# raptor (Raptor, isoform B), Drosophila melanogaster [Q9W437]

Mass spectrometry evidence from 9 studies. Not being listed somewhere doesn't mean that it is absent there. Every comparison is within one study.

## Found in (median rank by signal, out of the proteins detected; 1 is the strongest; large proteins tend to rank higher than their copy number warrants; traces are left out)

- S2R+ cells: no. 1600 of 4200 (1 study)
- prepupa: no. 2900 of 6900 (1 study)
- larva: no. 2600 of 5000 (1 study)
- head: no. 3700 of 5800 (2 studies, 3600 to 3800)

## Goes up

- P. entomophila infection (16 h) vs uninfected — dissected guts of adult female Drosophila melanogaster — 1.8-fold (n=5)

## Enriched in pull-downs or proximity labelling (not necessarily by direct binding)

- anti-BRP immunoprecipitation vs IgG control — immunoprecipitates from synaptosome preparations of adult Drosophila melanogaster heads — 16-fold (n=4)
- active TurboID-Rab2 Q65L vs inactive TurboID-Rab2 S20N — streptavidin pull-downs of biotinylated proteins from flies with pan-neuronal expression of TurboID-Rab2 — 43-fold (n=4)
- Vasa-GFP pull-down vs GFP alone — anti-GFP pull-downs from ovaries of transgenic Drosophila melanogaster flies — 8.1-fold (n=3)
- UV crosslinked vs non-crosslinked — oligo-dT polyA+ RNA pull-downs from Drosophila S2 cells — quantified only in UV (n=3)
- formaldehyde crosslinked vs non-crosslinked — oligo-dT polyA+ RNA pull-downs from Drosophila S2 cells — quantified only in FA (n=3)